## Caenorhabditis elegans dhs-21 L-xylulose reductase

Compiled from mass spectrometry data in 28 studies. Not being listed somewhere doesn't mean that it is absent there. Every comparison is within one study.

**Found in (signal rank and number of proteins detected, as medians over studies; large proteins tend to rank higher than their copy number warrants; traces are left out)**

- whole body — #910 of 4900 (10 studies, middle half 800 to 1100)
- dauer larva — #780 of 3100 (1 study)
- larva — #1000 of 3300 (1 study)
- whole animal — #1300 of 4700 (4 studies, 840 to 1500)
- L4 larva — #1500 of 3800 (2 studies, 1000 to 2000)
- young adult — #1900 of 5200 (2 studies, 1300 to 2400)
- whole organism — #1700 of 4100 (6 studies, 1200 to 1900)
- gravid adult — #1700 of 3400 (1 study)
- adult worm — #1300 of 2100 (1 study)
- gonad — #1700 of 2500 (1 study)

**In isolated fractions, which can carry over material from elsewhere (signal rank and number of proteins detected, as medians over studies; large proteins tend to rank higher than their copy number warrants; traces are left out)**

- whole-animal lysate, soluble fraction — #470 of 4000 (1 study)
- whole-animal lysate, insoluble fraction — #720 of 2700 (1 study)

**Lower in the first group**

- daf-2(e1370) vs wild type, both at day 15 of adulthood, in whole adult C. elegans worms: 1.5-fold (n=4)
- 200 µg/mL silica nanoparticles vs water mock control, in whole 4-day-old adult Caenorhabditis elegans EG1285 unc-47p::GFP GABAergic reporter worms: 1.8-fold (n=6)

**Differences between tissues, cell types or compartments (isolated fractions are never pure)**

- gonad vs intestine, single-worm tissue, in Caenorhabditis elegans: 3.1-fold higher (n=6)